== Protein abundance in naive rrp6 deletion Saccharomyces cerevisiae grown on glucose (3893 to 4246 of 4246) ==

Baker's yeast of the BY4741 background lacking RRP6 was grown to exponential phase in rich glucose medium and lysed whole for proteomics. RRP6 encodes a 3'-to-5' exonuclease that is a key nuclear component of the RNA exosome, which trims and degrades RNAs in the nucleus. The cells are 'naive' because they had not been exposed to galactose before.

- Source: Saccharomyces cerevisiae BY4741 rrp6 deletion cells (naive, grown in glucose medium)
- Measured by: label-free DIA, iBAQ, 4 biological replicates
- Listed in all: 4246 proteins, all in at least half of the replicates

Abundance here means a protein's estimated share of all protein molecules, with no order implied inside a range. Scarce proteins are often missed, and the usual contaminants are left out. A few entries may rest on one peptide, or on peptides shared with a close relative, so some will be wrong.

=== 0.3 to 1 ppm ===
- ADF1 Antisense of depressing factor protein 1 [Q2V2Q1]
- ALG3 Dol-P-Man:Man(5)GlcNAc(2)-PP-Dol alpha-1,3-mannosyltransferase [P38179]
- APC4 Anaphase-promoting complex subunit 4 [Q04601]
- APM2 Adaptin medium chain homolog APM2 [P38700]
- ARG81 Arginine metabolism regulation protein II [P05085]
- AXL1 Putative protease AXL1 [P40851]
- BUB3 Spindle assembly checkpoint protein BUB3 [P26449]
- CLF1 Pre-mRNA-splicing factor CLF1 [Q12309]
- COQ10 Coenzyme Q-binding protein COQ10, mitochondrial [Q08058]
- CRT10 Protein CRT10 [Q08226]
- CSF1 Protein CSF1 [Q12150]
- CTA1 Peroxisomal catalase A [P15202]
- DNA2 DNA replication ATP-dependent helicase/nuclease DNA2 [P38859]
- EGT2 Protein EGT2 [P42835]
- ESL2 EST/SMG-like protein 2 [P36168]
- FAB1 1-phosphatidylinositol 3-phosphate 5-kinase FAB1 [P34756]
- FMP16 Protein FMP16, mitochondrial [Q12497]
- FMP30 N-acyl-phosphatidylethanolamine-hydrolyzing phospholipase D, mitochondrial [Q02883]
- FMP40 Protein adenylyltransferase SelO, mitochondrial [Q08968]
- GAL7 Galactose-1-phosphate uridylyltransferase [P08431]
- GAP1 General amino-acid permease GAP1 [P19145]
- GIS3 Protein GIS3 [Q12418]
- GLC3 1,4-alpha-glucan-branching enzyme [P32775]
- HTD2 Hydroxyacyl-thioester dehydratase type 2, mitochondrial [P38790]
- IRC20 Uncharacterized ATP-dependent helicase IRC20 [Q06554]
- ISM1 Isoleucine--tRNA ligase, mitochondrial [P48526]
- KSH1 Protein Kish [Q8TGJ3]
- KTR5 Probable mannosyltransferase KTR5 [P53966]
- LCD1 DNA damage checkpoint protein LCD1 [Q04377]
- LRE1 Laminarase-resistance protein LRE1 [P25579]
- MAD3 Spindle assembly checkpoint component MAD3 [P47074]
- MCM10 Minichromosome maintenance protein 10 [P32354]
- MCM21 Inner kinetochore subunit MCM21 [Q06675]
- MDM12 Mitochondrial distribution and morphology protein 12 [Q92328]
- MGR2 Protein MGR2 [Q02889]
- MGS1 DNA-dependent ATPase MGS1 [P40151]
- MRS3 Mitochondrial RNA-splicing protein MRS3 [P10566]
- MRX9 MIOREX complex component 9 [Q07349]
- MSM1 Methionine--tRNA ligase, mitochondrial [P22438]
- MSS18 Protein MSS18 [P08593]
- OAF1 Oleate-activated transcription factor 1 [P39720]
- OAR1 3-oxoacyl-[acyl-carrier-protein] reductase [P35731]
- ORC3 Origin recognition complex subunit 3 [P54790]
- PAC2 Protein PAC2 [P39937]
- PNT1 Pentamidine resistance factor, mitochondrial [P38969]
- RAD9 DNA repair protein RAD9 [P14737]
- RMR1 Reduced meiotic recombination protein 1 [P53060]
- SNO1 Pyridoxal 5'-phosphate synthase subunit SNO1 [Q03144]
- SPC105 Outer kinetochore KNL1 complex subunit SPC105 [P53148]
- SPO7 Sporulation-specific protein SPO7 [P18410]
- SPP382 Pre-mRNA-splicing factor SPP382 [Q06411]
- TDA7 Topoisomerase I damage affected protein 7 [P53882]
- TEM1 Protein TEM1 [P38987]
- TRS65 Trafficking protein particle complex II-specific subunit 65 [P32893]
- TY1B-MR1 Transposon Ty1-MR1 Gag-Pol polyprotein [Q04214]
- UAF30 Upstream activation factor subunit UAF30 [Q08747]
- URA3 Orotidine 5'-phosphate decarboxylase [P03962]
- WAR1 Weak acid resistance protein 1 [Q03631]
- YGL114W Putative oligopeptide transporter YGL114W [P53134]
- YGL117W Uncharacterized protein YGL117W [P53133]
- YGR127W Uncharacterized protein YGR127W [P53275]
- YLR278C Uncharacterized transcriptional regulatory protein YLR278C [Q05854]
- YPS3 Aspartic proteinase yapsin-3 [Q12303]

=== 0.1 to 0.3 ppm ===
- ADR1 Regulatory protein ADR1 [P07248]
- AEP3 ATPase expression protein 3 [Q12089]
- AHC1 Protein AHC1 [Q12433]
- AIM23 Altered inheritance of mitochondria protein 23, mitochondrial [P47015]
- AIM39 Altered inheritance of mitochondria protein 39, mitochondrial [Q08223]
- AKR2 Probable palmitoyltransferase AKR2 [Q12013]
- ARG2 Amino-acid acetyltransferase, mitochondrial [P40360]
- ARN2 Siderophore iron transporter ARN2 [P38724]
- ARO80 Transcriptional activator ARO80 [Q04052]
- ART10 Arrestin-related trafficking adapter 10 [P18634]
- ASH1 Transcriptional regulatory protein ASH1 [P34233]
- ATC1 Protein ATC1/LIC4 [Q04005]
- ATG13 Autophagy-related protein 13 [Q06628]
- ATG5 Autophagy protein 5 [Q12380]
- ATP25 ATPase synthesis protein 25, mitochondrial [Q03153]
- BAP3 Valine amino-acid permease [P41815]
- BMT2 25S rRNA (adenine(2142)-N(1))-methyltransferase [P38278]
- BNA2 Indoleamine 2,3-dioxygenase [P47125]
- BOP3 Protein BOP3 [P53958]
- BRR6 Nucleus export protein BRR6 [P53062]
- BSD2 Metal homeostatis protein BSD2 [P38356]
- CCC2 Copper-transporting ATPase [P38995]
- CCH1 Calcium-channel protein CCH1 [P50077]
- CDH1 APC/C activator protein CDH1 [P53197]
- CIN1 Chromosome instability protein 1 [P40987]
- CIN8 Kinesin-like protein CIN8 [P27895]
- CIP1 Cyclin-dependent kinase inhibitor CIP1 [Q02606]
- CNN1 Inner kinetochore subunit CNN1 [P43618]
- CRD1 Cardiolipin synthase (CMP-forming) [Q07560]
- CSI1 Cop9 signalosome-interactor 1 [Q04368]
- CTF13 Centromere DNA-binding protein complex CBF3 subunit C [P35203]
- CTF19 Inner kinetochore subunit CTF19 [Q02732]
- DBP1 ATP-dependent RNA helicase DBP1 [P24784]
- DCK1 DOCK-like protein 1 [Q06409]
- DCS2 Inactive diphosphatase DCS2 [Q12123]
- DDC1 DNA damage checkpoint protein 1 [Q08949]
- DIA4 Serine--tRNA ligase, mitochondrial [P38705]
- DIE2 Dol-P-Glc:Glc(2)Man(9)GlcNAc(2)-PP-Dol alpha-1,2-glucosyltransferase [P50076]
- DOA4 Ubiquitin carboxyl-terminal hydrolase 4 [P32571]
- ECM18 Protein ECM18 [Q04623]
- ECM30 Protein ECM30 [Q06673]
- ECM38 Glutathione hydrolase proenzyme [Q05902]
- ECM9 Protein ECM9 [Q02202]
- ELM1 Serine/threonine-protein kinase ELM1 [P32801]
- EMC3 ER membrane protein complex subunit 3 [P36039]
- ENV7 Serine/threonine-protein kinase ENV7 [Q12003]
- ESL1 EST/SMG-like protein 1 [P40456]
- FAR10 Factor arrest protein 10 [Q06001]
- FEN2 Pantothenate transporter FEN2 [P25621]
- FIN1 Filament protein FIN1 [Q03898]
- FRE8 Probable ferric reductase transmembrane component 8 [Q12209]
- FRK1 Fatty acyl-CoA synthetase and RNA processing-associated kinase 1 [Q03002]
- FUN26 Nucleoside transporter FUN26 [P31381]
- FYV10 GID complex subunit 9 [P40492]
- GAL80 Galactose/lactose metabolism regulatory protein GAL80 [P04387]
- GAS2 1,3-beta-glucanosyltransferase GAS2 [Q06135]
- GCR1 Glycolytic genes transcriptional activator GCR1 [P07261]
- GEP3 Genetic interactor of prohibitins 3, mitochondrial [Q08622]
- GPI14 GPI mannosyltransferase 1 [P47088]
- GPR1 G protein-coupled receptor GPR1 [Q12361]
- GSY1 Glycogen [starch] synthase isoform 1 [P23337]
- HAP1 Heme-responsive zinc finger transcription factor HAP1 [P0CE41]
- HER1 HMG2-induced ER-remodeling protein 1 [Q12276]
- IMA1 Oligo-1,6-glucosidase IMA1 [P53051]
- IRA2 Inhibitory regulator protein IRA2 [P19158]
- IRS4 Increased rDNA silencing protein 4 [P36115]
- ITR1 Myo-inositol transporter 1 [P30605]
- JLP2 Protein JLP2 [P40206]
- KIP1 Kinesin-like protein KIP1 [P28742]
- LAS1 Protein LAS1 [P36146]
- LMO1 ELMO family protein LMO1 [Q07799]
- LSB6 Phosphatidylinositol 4-kinase LSB6 [P42951]
- LST4 Protein LST4 [P34239]
- LST7 Protein LST7 [P53237]
- LTE1 Guanine nucleotide exchange factor LTE1 [P07866]
- MDM32 Mitochondrial distribution and morphology protein 32 [Q12171]
- MHO1 MEMO1 family protein MHO1 [P47085]
- MIL1 Probable lipase MIL1 [P43564]
- MIP1 DNA polymerase gamma [P15801]
- MPS2 Monopolar spindle protein 2 [P53159]
- MRX1 MIOREX complex component 1 [P40050]
- MRX6 MIOREX complex component 6 [P48564]
- MSF1 Phenylalanine--tRNA ligase, mitochondrial [P08425]
- MSK1 Lysine--tRNA ligase, mitochondrial [P32048]
- MTG1 Mitochondrial GTPase 1 [Q03151]
- MTG2 GTPase MTG2, mitochondrial [P38860]
- MTQ1 Mitochondrial MRF1 N(5)-glutamine methyltransferase MTQ1 [P53944]
- NAT4 N-alpha-acetyltransferase 40 [Q04751]
- NTG1 Endonuclease III homolog 1 [P31378]
- NTH2 Probable trehalase [P35172]
- NTO1 NuA3 HAT complex component NTO1 [Q12311]
- PAC1 Nuclear distribution protein PAC1 [P39946]
- PER1 Protein PER1 [P25625]
- PEX29 Peroxisomal membrane protein PEX29 [Q03370]
- PEX8 Peroxisomal biogenesis factor 8 [P53248]
- PFA3 Palmitoyltransferase PFA3 [P42836]
- PGS1 CDP-diacylglycerol--glycerol-3-phosphate 3-phosphatidyltransferase [P25578]
- PRP24 U4/U6 snRNA-associated-splicing factor PRP24 [P49960]
- PUS6 tRNA pseudouridine(31) synthase [P53294]
- PXA2 Peroxisomal long-chain fatty acid import protein 1 [P34230]
- RAD1 DNA repair protein RAD1 [P06777]
- RAD26 DNA repair and recombination protein RAD26 [P40352]
- RAD30 DNA polymerase eta [Q04049]
- RDS2 Regulator of drug sensitivity 2 [P19541]
- RFX1 RFX-like DNA-binding protein RFX1 [P48743]
- ROX1 Repressor ROX1 [P25042]
- RRG7 Required for respiratory growth protein 7, mitochondrial [Q08774]
- RRM3 ATP-dependent DNA helicase RRM3 [P38766]
- RRN3 RNA polymerase I-specific transcription initiation factor RRN3 [P36070]
- RRN5 RNA polymerase I-specific transcription initiation factor RRN5 [Q02983]
- RTC4 Restriction of telomere capping protein 4 [P53850]
- RTS3 Protein phosphatase type 2A regulatory subunit RTS3 [P53289]
- SAP4 SIT4-associating protein SAP4 [P53036]
- SAW1 Single-strand annealing weakened protein 1 [P39735]
- SAY1 Steryl acetyl hydrolase 1 [P53324]
- SDH6 Succinate dehydrogenase assembly factor 1, mitochondrial [Q3E785]
- SHY1 Cytochrome oxidase assembly protein SHY1 [P53266]
- SIA1 Protein SIA1 [Q12212]
- SKS1 Serine/threonine-protein kinase SKS1 [Q12505]
- SLD2 DNA replication regulator SLD2 [P34252]
- SLX5 E3 ubiquitin-protein ligase complex SLX5-SLX8 subunit SLX5 [P32828]
- SOL4 6-phosphogluconolactonase 4 [P53315]
- SOV1 Protein SOV1, mitochondrial [Q04748]
- SPC97 Spindle pole body component SPC97 [P38863]
- SRF1 Regulator of phospholipase D SRF1 [Q12516]
- SSN2 Mediator of RNA polymerase II transcription subunit 13 [P38931]
- SSY5 SPS-sensor serine protease component SSY5 [P47002]
- STU1 Protein STU1 [P38198]
- SWI5 Transcriptional factor SWI5 [P08153]
- SYT1 Arf guanine nucleotide exchange factor SYT1 [Q06836]
- TDA9 Probable transcription factor TDA9 [Q04545]
- TEA1 TY1 enhancer activator [P47988]
- TEL1 Serine/threonine-protein kinase TEL1 [P38110]
- TIS11 mRNA decay factor CTH2 [P47977]
- TOS4 Protein TOS4 [Q06266]
- TPK1 cAMP-dependent protein kinase type 1 [P06244]
- TPO1 Polyamine transporter 1 [Q07824]
- TTI2 TEL2-interacting protein 2 [P47168]
- TY1B-MR2 Transposon Ty1-MR2 Gag-Pol polyprotein [Q04670]
- TY2B-OR1 Transposon Ty2-OR1 Gag-Pol polyprotein [Q12113]
- UBP16 Ubiquitin carboxyl-terminal hydrolase 16 [Q02863]
- UBR2 E3 ubiquitin-protein ligase UBR2 [Q07963]
- UBX3 UBX domain-containing protein 3 [Q12229]
- USB1 U6 snRNA phosphodiesterase 1 [Q12208]
- VAB2 Biogenesis of lysosome-related organelles complex 1 subunit VAB2 [P40003]
- VAC17 vacuole-related protein 17 [P25591]
- VID28 GID complex subunit 5 [P40547]
- VPS16 Vacuolar protein sorting-associated protein 16 [Q03308]
- VPS8 Vacuolar protein sorting-associated protein 8 [P39702]
- YAT2 Carnitine O-acetyltransferase YAT2 [P40017]
- YDL129W Uncharacterized protein YDL129W [Q07555]
- YDR444W Putative lipase YDR444W [Q04093]
- YGK3 Glycogen synthase kinase-3 homolog YGK3 [Q12222]
- YHR078W Uncharacterized protein YHR078W [P38799]
- YJR098C Uncharacterized protein YJR098C [P47139]
- YLR049C Uncharacterized protein YLR049C [Q12110]
- YMD8 Putative nucleotide-sugar transporter YMD8 [Q03697]
- YML037C Uncharacterized protein YML037C [Q03703]
- YMR160W Uncharacterized protein YMR160W [Q03823]
- YMR265C Uncharacterized protein YMR265C [Q03508]
- YNL040W Putative alanyl-tRNA editing protein alaX [P53960]
- YNL165W Uncharacterized protein YNL165W [P53891]
- YNL193W Uncharacterized protein YNL193W [P53870]
- YPL077C Uncharacterized protein YPL077C [Q02831]
- YPR003C Putative sulfate transporter YPR003C [P53394]

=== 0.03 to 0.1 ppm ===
- AEP1 ATPase expression protein 1, mitochondrial [P32493]
- APC1 Anaphase-promoting complex subunit 1 [P53886]
- APC2 Anaphase-promoting complex subunit 2 [Q12440]
- APN2 DNA-(apurinic or apyrimidinic site) endonuclease 2 [P38207]
- APP1 Phosphatidate phosphatase APP1 [P53933]
- ATG17 Autophagy-related protein 17 [Q06410]
- ATH1 Periplasmic acid trehalase ATH1 [P48016]
- BPH1 Beige protein homolog 1 [P25356]
- BST1 GPI inositol-deacylase [P43571]
- BUD9 Bud site selection protein 9 [P53226]
- CDC15 Cell division control protein 15 [P27636]
- CHL1 ATP-dependent DNA helicase CHL1 [P22516]
- COX11 Cytochrome c oxidase assembly protein COX11, mitochondrial [P19516]
- CYC2 Cytochrome c mitochondrial import factor CYC2 [P38909]
- ECM5 Protein ECM5 [Q03214]
- ETP1 RING finger protein ETP1 [P38748]
- GIP2 GLC7-interacting protein 2 [P40036]
- GND2 6-phosphogluconate dehydrogenase, decarboxylating 2 [P53319]
- GPB2 Guanine nucleotide-binding protein subunit beta 2 [P39717]
- HEM25 Mitochondrial glycine transporter [Q07534]
- HES1 Oxysterol-binding protein homolog 5 [P35843]
- HFA1 Acetyl-CoA carboxylase, mitochondrial [P32874]
- HOF1 Cytokinesis protein 2 [Q05080]
- HSL1 Probable serine/threonine-protein kinase HSL1 [P34244]
- IBA57 Iron-sulfur cluster assembly factor IBA57, mitochondrial [P47158]
- IKS1 Probable serine/threonine-protein kinase IKS1 [P47042]
- ITT1 E3 ubiquitin-protein ligase ITT1 [Q04638]
- KEL2 Kelch repeat-containing protein 2 [P50090]
- LAS21 GPI ethanolamine phosphate transferase 2 [P40367]
- LIF1 Non-homologous end-joining factor LIF1 [P53150]
- MAK32 Protein MAK32 [P23060]
- MDM30 Mitochondrial distribution and morphology protein 30 [Q05930]
- MET30 F-box protein MET30 [P39014]
- MPA43 Protein MPA43 [P53583]
- MRX3 MIOREX complex component 3 [P38172]
- NSI1 RNA polymerase I termination factor [Q12457]
- PEP7 Vacuolar segregation protein PEP7 [P32609]
- PHD1 Putative transcription factor PHD1 [P36093]
- PHR1 Deoxyribodipyrimidine photo-lyase, mitochondrial [P05066]
- PPS1 Dual specificity protein phosphatase PPS1 [P38148]
- PSD2 Phosphatidylserine decarboxylase proenzyme 2 [P53037]
- PSY3 Platinum sensitivity protein 3 [Q12318]
- PTR3 SPS-sensor component PTR3 [P43606]
- PUT1 Proline dehydrogenase, mitochondrial [P09368]
- RAD16 DNA repair protein RAD16 [P31244]
- RAD17 DNA damage checkpoint control protein RAD17 [P48581]
- REV1 DNA repair protein REV1 [P12689]
- RMD6 Sporulation protein RMD6 [P39975]
- SAL1 Truncated non-functional calcium-binding mitochondrial carrier SAL1-1 [D6W196]
- SBE2 Protein SBE2 [P42223]
- SGS1 ATP-dependent helicase SGS1 [P35187]
- SIP3 Membrane-anchored lipid-binding protein SIP3 [P38717]
- SLD3 DNA replication regulator SLD3 [P53135]
- SLD5 DNA replication complex GINS protein SLD5 [Q03406]
- SLP1 Uncharacterized protein SLP1 [Q12232]
- SPT10 Protein SPT10 [P35208]
- SPT23 Protein SPT23 [P35210]
- STB6 Protein STB6 [P36085]
- TAX4 Protein TAX4 [P47030]
- TDP1 Tyrosyl-DNA phosphodiesterase 1 [P38319]
- TKL2 Transketolase 2 [P33315]
- TSC11 Target of rapamycin complex 2 subunit TSC11 [P40061]
- TUS1 Rho1 guanine nucleotide exchange factor TUS1 [Q06412]
- UBA3 NEDD8-activating enzyme E1 catalytic subunit [Q99344]
- ULA1 NEDD8-activating enzyme E1 regulatory subunit [Q12059]
- ULP2 Ubiquitin-like-specific protease 2 [P40537]
- UPS1 Protein UPS1, mitochondrial [Q05776]
- VPS38 Vacuolar protein sorting-associated protein 38 [Q05919]
- YDR249C Uncharacterized protein YDR249C [Q03787]
- YHR202W Uncharacterized protein YHR202W [P38887]
- YIL055C Uncharacterized protein YIL055C [P40523]
- YJL016W Uncharacterized protein YJL016W [P47072]
- YJL070C Inactive deaminase YJL070C [P40361]
- YJL206C Putative transcriptional regulatory protein YJL206C [P39529]
- YKL222C Uncharacterized transcriptional regulatory protein YKL222C [P35995]
- YLR149C Uncharacterized protein YLR149C [Q99296]
- YLR177W Uncharacterized protein YLR177W [Q06251]
- YMR1 Phosphoinositide 3-phosphatase [P47147]
- YOL075C Uncharacterized ABC transporter ATP-binding protein/permease YOL075C [Q08234]
- YOR296W Uncharacterized protein YOR296W [Q08748]
- YPL150W Putative serine/threonine-protein kinase YPL150W [Q12152]

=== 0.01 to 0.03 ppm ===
- BNR1 BNI1-related protein 1 [P40450]
- BRR1 Pre-mRNA-splicing factor BRR1 [Q99177]
- CBS2 Cytochrome B translational activator CBS2 [P14905]
- CCE1 Cruciform cutting endonuclease 1, mitochondrial [Q03702]
- CCM1 Mitochondrial 15S rRNA processing factor CCM1 [P48237]
- DCN1 Defective in cullin neddylation protein 1 [Q12395]
- DLT1 Defect at low temperature protein 1 [Q04216]
- DPB11 DNA replication regulator DPB11 [P47027]
- DSS1 Exoribonuclease II, mitochondrial [P39112]
- EXO5 Exonuclease V, mitochondrial [P38289]
- HMS2 Probable transcription factor HMS2 [P47175]
- HRT3 F-box protein HRT3 [Q12347]
- HXT7 High-affinity hexose transporter HXT7 [P39004]
- JHD2 Histone demethylase JHD2 [P47156]
- MEC1 Serine/threonine-protein kinase MEC1 [P38111]
- MSN4 Zinc finger protein MSN4 [P33749]
- PEX28 Peroxisomal membrane protein PEX28 [P38848]
- PMS1 DNA mismatch repair protein PMS1 [P14242]
- RAD4 DNA repair protein RAD4 [P14736]
- RAD61 Protein RAD61 [Q99359]
- RSF2 Respiration factor 2 [P46974]
- SIP4 Protein SIP4 [P46954]
- SPG5 Stationary phase protein 5 [P42933]
- TAZ1 Tafazzin [Q06510]
- UIP4 ULP1-interacting protein 4 [Q08926]
- URA10 Orotate phosphoribosyltransferase 2 [P30402]
- YEL1 Guanine-nucleotide exchange factor YEL1 [P34225]
- YIL001W Ankyrin repeat-containing protein YIL001W [P40560]
- YML020W Uncharacterized protein YML020W [Q03722]
- ZRG8 Zinc-regulated protein 8 [P40021]

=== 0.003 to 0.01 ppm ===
- AFI1 ARF3-interacting protein 1 [Q99222]
- AMN1 Antagonist of mitotic exit network protein 1 [P38285]
- ATG32 Autophagy-related protein 32 [P40458]
- CDC13 Cell division control protein 13 [P32797]
- CTM1 Cytochrome c lysine N-methyltransferase 1 [P38818]
- GPX1 Glutathione peroxidase-like peroxiredoxin 1 [P36014]
- MNN4 Mannosyltransferase regulator 4 [P36044]
- OAF3 Oleate activated transcription factor 3 [P36023]
- SRB8 Mediator of RNA polymerase II transcription subunit 12 [P25648]
- YDL199C Putative metabolite transport protein YDL199C [Q12407]
- YPL109C ABC1 family protein YPL109C, mitochondrial [Q02981]

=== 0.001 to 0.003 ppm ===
- ALK2 Serine/threonine-protein kinase Haspin homolog ALK2 [P32789]
- FIR1 Factor interacting with REF2 [P40020]
- LIN1 Protein LIN1 [P38852]
- PET309 Mitochondrial COX1 translation regulator PET309 [P32522]